SAOUHSC_02579 FAD_binding_3 domain-containing protein in Staphylococcus aureus

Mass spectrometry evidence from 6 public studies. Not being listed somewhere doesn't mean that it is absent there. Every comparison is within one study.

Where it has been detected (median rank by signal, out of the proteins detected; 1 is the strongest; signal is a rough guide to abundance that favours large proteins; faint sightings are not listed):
cultured cells [rank 570 of 1500 (5 studies, 350 to 690)]

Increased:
monensin-resistant mutant 2 vs susceptible parent strain — Staphylococcus aureus USA300 JE2 strains grown in Mueller-Hinton broth — 1.5-fold (n=2)
monensin-resistant mutant 3 vs susceptible parent strain — Staphylococcus aureus USA300 JE2 strains grown in Mueller-Hinton broth — 1.6-fold (n=2)
monensin-resistant mutant 4 vs susceptible parent strain — Staphylococcus aureus USA300 JE2 strains grown in Mueller-Hinton broth — 1.4-fold (n=2)